## SusC homolog (BT_0439), Bacteroides thetaiotaomicron

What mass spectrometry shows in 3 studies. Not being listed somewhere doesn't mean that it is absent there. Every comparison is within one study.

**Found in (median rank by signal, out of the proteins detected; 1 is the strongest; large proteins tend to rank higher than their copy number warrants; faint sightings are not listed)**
  cultured cells | rank 1500 of 2200 (1 study)

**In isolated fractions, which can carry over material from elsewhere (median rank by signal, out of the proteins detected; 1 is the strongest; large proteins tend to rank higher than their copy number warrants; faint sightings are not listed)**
  cultured cells, outer membrane vesicles | rank 190 of 760 (1 study)

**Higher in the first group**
  egg-white protein vs glucose as sole carbon source — Bacteroides thetaiotaomicron VPI-5482 cultures in minimal medium — quantified only in Egg white (n=3)
  mucin vs glucose as sole carbon source — Bacteroides thetaiotaomicron VPI-5482 cultures in minimal medium — quantified only in Mucin (n=3)
  soy protein vs glucose as sole carbon source — Bacteroides thetaiotaomicron VPI-5482 cultures in minimal medium — quantified only in Soy protein (n=3)
  egg-white protein vs yeast protein as sole carbon source — Bacteroides thetaiotaomicron VPI-5482 cultures in minimal medium — 2.5x (n=4)
  ppGpp0 in rokA deletion vs rokA deletion alone — whole cells of Bacteroides thetaiotaomicron VPI-5482 — 2.5x (n=5)

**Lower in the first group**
  rokA (glucokinase) deletion vs wild type — whole cells of Bacteroides thetaiotaomicron VPI-5482 — 1.8x (n=5)